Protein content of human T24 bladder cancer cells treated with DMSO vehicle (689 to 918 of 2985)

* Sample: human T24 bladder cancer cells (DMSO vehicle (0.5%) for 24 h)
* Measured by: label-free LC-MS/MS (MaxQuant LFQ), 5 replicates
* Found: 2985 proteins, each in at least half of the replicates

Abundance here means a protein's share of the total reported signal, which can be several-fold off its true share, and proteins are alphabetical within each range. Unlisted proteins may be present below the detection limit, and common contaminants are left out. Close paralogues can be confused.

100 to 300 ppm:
* ACAD9 Complex I assembly factor ACAD9, mitochondrial
* ACTL6A Actin-like protein 6A
* AGPS Alkyldihydroxyacetonephosphate synthase, peroxisomal
* AHSA1 Activator of 90 kDa heat shock protein ATPase homolog 1
* AIMP1 Aminoacyl tRNA synthase complex-interacting multifunctional protein 1
* AK1 Adenylate kinase isoenzyme 1
* AKAP12 A-kinase anchor protein 12
* ALDH1A3 Retinaldehyde dehydrogenase 3
* ALDH1B1 Aldehyde dehydrogenase X, mitochondrial
* ANP32A Acidic leucine-rich nuclear phosphoprotein 32 family member A
* ANXA7 Annexin A7
* APEX1 DNA repair nuclease/redox regulator APEX1
* ARF4 ADP-ribosylation factor 4
* ARPC1B Actin-related protein 2/3 complex subunit 1B
* ARPC3 Actin-related protein 2/3 complex subunit 3
* ATP5MG ATP synthase F(0) complex subunit g, mitochondrial
* ATP6V1A V-type proton ATPase catalytic subunit A
* BCCIP BRCA2 and CDKN1A-interacting protein
* BCLAF1 Bcl-2-associated transcription factor 1
* BZW1 eIF5-mimic protein 2
* CAVIN3 Caveolae-associated protein 3
* CD59 CD59 glycoprotein
* CDC37 Hsp90 co-chaperone Cdc37
* CDC5L Cell division cycle 5-like protein
* CHCHD3 MICOS complex subunit MIC19
* CHORDC1 Cysteine and histidine-rich domain-containing protein 1
* CKAP5 Cytoskeleton-associated protein 5
* CLUH Clustered mitochondria protein homolog
* CNN3 Calponin-3
* CNP 2',3'-cyclic-nucleotide 3'-phosphodiesterase
* COPZ1 Coatomer subunit zeta-1
* CORO1B Coronin-1B
* CPSF6 Cleavage and polyadenylation specificity factor subunit 6
* CPSF7 Cleavage and polyadenylation specificity factor subunit 7
* CSRP1 Cysteine and glycine-rich protein 1
* CTBP2 C-terminal-binding protein 2
* CTSC Dipeptidyl peptidase 1
* CYRIB CYFIP-related Rac1 interactor B
* DAD1 Dolichyl-diphosphooligosaccharide--protein glycosyltransferase subunit DAD1
* DAP3 Small ribosomal subunit protein mS29
* DCTN1 Dynactin subunit 1
* DDX27 Probable ATP-dependent RNA helicase DDX27
* DECR1 2,4-dienoyl-CoA reductase [(3E)-enoyl-CoA-producing], mitochondrial
* DHX30 ATP-dependent RNA helicase DHX30
* DNAJB11 DnaJ homolog subfamily B member 11
* DNM2 Dynamin-2
* DNMT1 DNA (cytosine-5)-methyltransferase 1
* DPP3 Dipeptidyl peptidase 3
* DRG1 Developmentally-regulated GTP-binding protein 1
* DYNC1I2 Cytoplasmic dynein 1 intermediate chain 2
* EHD4 EH domain-containing protein 4
* EIF2A Eukaryotic translation initiation factor 2A
* EIF3K Eukaryotic translation initiation factor 3 subunit K
* EIF4B Eukaryotic translation initiation factor 4B
* EIF5B Eukaryotic translation initiation factor 5B
* EPS8L2 Epidermal growth factor receptor kinase substrate 8-like protein 2
* ERGIC1 Endoplasmic reticulum-Golgi intermediate compartment protein 1
* ERH Enhancer of rudimentary homolog
* ERO1A ERO1-like protein alpha
* ESD S-formylglutathione hydrolase
* FAM120A Constitutive coactivator of PPAR-gamma-like protein 1
* FKBP1A Peptidyl-prolyl cis-trans isomerase FKBP1A
* FLII Protein flightless-1 homolog
* FUS RNA-binding protein FUS
* FXR1 RNA-binding protein FXR1
* GBE1 1,4-alpha-glucan-branching enzyme
* GFM1 Elongation factor G, mitochondrial
* GLG1 Golgi apparatus protein 1
* GLRX3 Glutaredoxin-3
* GNA11 Guanine nucleotide-binding protein subunit alpha-11
* GNB2 Guanine nucleotide-binding protein G(I)/G(S)/G(T) subunit beta-2
* GPD2 Glycerol-3-phosphate dehydrogenase, mitochondrial
* GRHPR Glyoxylate reductase/hydroxypyruvate reductase
* GRPEL1 GrpE protein homolog 1, mitochondrial
* GSPT1 Eukaryotic peptide chain release factor GTP-binding subunit ERF3A
* HAT1 Histone acetyltransferase type B catalytic subunit
* HCFC1 Host cell factor 1
* HEBP1 Heme-binding protein 1
* HEXB Beta-hexosaminidase subunit beta
* HINT1 Adenosine 5'-monophosphoramidase HINT1
* HLA-A HLA class I histocompatibility antigen, A alpha chain
* HMGB2 High mobility group protein B2
* HNRNPDL Heterogeneous nuclear ribonucleoprotein D-like
* HNRNPUL1 Heterogeneous nuclear ribonucleoprotein U-like protein 1
* HNRNPUL2 Heterogeneous nuclear ribonucleoprotein U-like protein 2
* HUWE1 E3 ubiquitin-protein ligase HUWE1
* IDE Insulin-degrading enzyme
* IDH2 Isocitrate dehydrogenase [NADP], mitochondrial
* IDH3B Isocitrate dehydrogenase [NAD] subunit beta, mitochondrial
* ITPA Inosine triphosphate pyrophosphatase
* KIF4A Chromosome-associated kinesin KIF4A
* LBR Delta(14)-sterol reductase LBR
* LGALS3BP Galectin-3-binding protein
* LMAN1 Protein ERGIC-53
* LMAN2 Vesicular integral-membrane protein VIP36
* LMO7 LIM domain only protein 7
* LRRC47 Leucine-rich repeat-containing protein 47
* LSS Lanosterol synthase
* MAGOHB Protein mago nashi homolog 2
* MAP1B Microtubule-associated protein 1B
* MAP4 Microtubule-associated protein 4
* MAT2B Methionine adenosyltransferase 2 subunit beta
* ME2 NAD-dependent malic enzyme, mitochondrial
* MPST 3-mercaptopyruvate sulfurtransferase
* MRE11 Double-strand break repair protein MRE11
* MRPL15 Large ribosomal subunit protein uL15m
* MRPS22 Small ribosomal subunit protein mS22
* MRPS7 Small ribosomal subunit protein uS7m
* MSH2 DNA mismatch repair protein Msh2
* MTHFD1L Monofunctional C1-tetrahydrofolate synthase, mitochondrial
* MYDGF Myeloid-derived growth factor
* MYH14 Myosin-14
* NAMPT Nicotinamide phosphoribosyltransferase
* NANS N-acetylneuraminate-9-phosphate synthase
* NAP1L4 Nucleosome assembly protein 1-like 4
* NAPA Alpha-soluble NSF attachment protein
* NDUFA9 NADH dehydrogenase [ubiquinone] 1 alpha subcomplex subunit 9, mitochondrial
* NDUFB10 NADH dehydrogenase [ubiquinone] 1 beta subcomplex subunit 10
* NNT NAD(P) transhydrogenase, mitochondrial
* NOP2 28S rRNA (cytosine(4447)-C(5))-methyltransferase
* NOP56 Nucleolar protein 56
* NSUN2 RNA cytosine C(5)-methyltransferase NSUN2
* NUDT5 ADP-sugar pyrophosphatase
* NUP50 Nuclear pore complex protein Nup50
* NUP98 Nuclear pore complex protein Nup98-Nup96
* P4HA1 Prolyl 4-hydroxylase subunit alpha-1
* PABPC4 Polyadenylate-binding protein 4
* PABPN1 Polyadenylate-binding protein 2
* PAFAH1B2 Platelet-activating factor acetylhydrolase IB subunit alpha2
* PAK2 Serine/threonine-protein kinase PAK 2
* PCMT1 Protein-L-isoaspartate(D-aspartate) O-methyltransferase
* PDE12 2',5'-phosphodiesterase 12
* PDHB Pyruvate dehydrogenase E1 component subunit beta, mitochondrial
* PELP1 Proline-, glutamic acid- and leucine-rich protein 1
* PES1 Pescadillo homolog
* PFDN2 Prefoldin subunit 2
* PITRM1 Presequence protease, mitochondrial
* PLOD3 Multifunctional procollagen lysine hydroxylase and glycosyltransferase LH3
* PLP2 Proteolipid protein 2
* PNP Purine nucleoside phosphorylase
* PNPT1 Polyribonucleotide nucleotidyltransferase 1, mitochondrial
* POFUT1 GDP-fucose protein O-fucosyltransferase 1
* POLDIP2 Polymerase delta-interacting protein 2
* POLDIP3 Polymerase delta-interacting protein 3
* PPM1G Protein phosphatase 1G
* PPME1 Protein phosphatase methylesterase 1
* PPP2CA/PPP2CB Serine/threonine-protein phosphatase 2A catalytic subunit alpha isoform
* PRDX5 Peroxiredoxin-5, mitochondrial
* PRKAR1A cAMP-dependent protein kinase type I-alpha regulatory subunit
* PRMT5 Protein arginine N-methyltransferase 5
* PRPS2 Ribose-phosphate pyrophosphokinase 2
* PSMA2 Proteasome subunit alpha type-2
* PSMB2 Proteasome subunit beta type-2
* PSMB3 Proteasome subunit beta type-3
* PSMD5 26S proteasome non-ATPase regulatory subunit 5
* PSMD8 26S proteasome non-ATPase regulatory subunit 8
* PSME1 Proteasome activator complex subunit 1
* PSPC1 Paraspeckle component 1
* QKI KH domain-containing RNA-binding protein QKI
* RAB10 Ras-related protein Rab-10
* RAB1A Ras-related protein Rab-1A
* RAD23B UV excision repair protein RAD23 homolog B
* RANBP2 E3 SUMO-protein ligase RanBP2
* RBM25 RNA-binding protein 25
* RBM39 RNA-binding protein 39
* RCC1 Regulator of chromosome condensation
* RCC2 Protein RCC2
* RECQL ATP-dependent DNA helicase Q1
* REEP5 Receptor expression-enhancing protein 5
* RNPEP Aminopeptidase B
* RPA1 Replication protein A 70 kDa DNA-binding subunit
* RPL32 Large ribosomal subunit protein eL32
* RPS10 Small ribosomal subunit protein eS10
* RPS17 Small ribosomal subunit protein eS17
* RPS21 Small ribosomal subunit protein eS21
* RPS24 Small ribosomal subunit protein eS24
* RRP12 RRP12-like protein
* RSL1D1 Ribosomal L1 domain-containing protein 1
* S100A16 Protein S100-A16
* SAMHD1 Deoxynucleoside triphosphate triphosphohydrolase SAMHD1
* SDCBP Syntenin-1
* SDHB Succinate dehydrogenase [ubiquinone] iron-sulfur subunit, mitochondrial
* SEC24C Protein transport protein Sec24C
* SEC31A Protein transport protein Sec31A
* SEC61A1 Protein transport protein Sec61 subunit alpha isoform 1
* SEPTIN11 Septin-11
* SERPINB6 Serpin B6
* SF1 Splicing factor 1
* SF3A3 Splicing factor 3A subunit 3
* SH3BGRL3 SH3 domain-binding glutamic acid-rich-like protein 3
* SHMT1 Serine hydroxymethyltransferase, cytosolic
* SLC25A10 Mitochondrial dicarboxylate carrier
* SLC25A24 Mitochondrial adenyl nucleotide antiporter SLC25A24
* SLIRP SRA stem-loop-interacting RNA-binding protein, mitochondrial
* SMARCA4 SWI/SNF-related matrix-associated actin-dependent regulator of chromatin subfamily A member 4
* SMARCA5 SWI/SNF-related matrix-associated actin-dependent regulator of chromatin subfamily A member 5
* SMARCC2 SWI/SNF complex subunit SMARCC2
* SOD1 Superoxide dismutase [Cu-Zn]
* SRP68 Signal recognition particle subunit SRP68
* SRPRA Signal recognition particle receptor subunit alpha
* SRRT Serrate RNA effector molecule homolog
* STAT3 Signal transducer and activator of transcription 3
* STAU1 Double-stranded RNA-binding protein Staufen homolog 1
* STOML2 Stomatin-like protein 2, mitochondrial
* SUCLA2 Succinate--CoA ligase [ADP-forming] subunit beta, mitochondrial
* SUCLG1 Succinate--CoA ligase [ADP/GDP-forming] subunit alpha, mitochondrial
* TARDBP TAR DNA-binding protein 43
* TBCA Tubulin-specific chaperone A
* TCERG1 Transcription elongation regulator 1
* TFAM Transcription factor A, mitochondrial
* TFG Protein TFG
* TIMM44 Mitochondrial import inner membrane translocase subunit TIM44
* TJP2 Tight junction protein 2
* TMCO1 Calcium load-activated calcium channel
* TMEM109 Voltage-gated monoatomic cation channel TMEM109
* TMEM43 Transmembrane protein 43
* TMX1 Thioredoxin-related transmembrane protein 1
* TOMM34 Mitochondrial import receptor subunit TOM34
* TPP2 Tripeptidyl-peptidase 2
* TRA2B Transformer-2 protein homolog beta
* TSN Translin
* TUBB8/TUBB8B Tubulin beta-8 chain
* TWF1 Twinfilin-1
* TXNL1 Thioredoxin-like protein 1
* U2AF2 Splicing factor U2AF 65 kDa subunit
* U2SURP U2 snRNP-associated SURP motif-containing protein
* UBA2 SUMO-activating enzyme subunit 2
* UBE2L3 Ubiquitin-conjugating enzyme E2 L3
* USP10 Ubiquitin carboxyl-terminal hydrolase 10
* USP14 Ubiquitin carboxyl-terminal hydrolase 14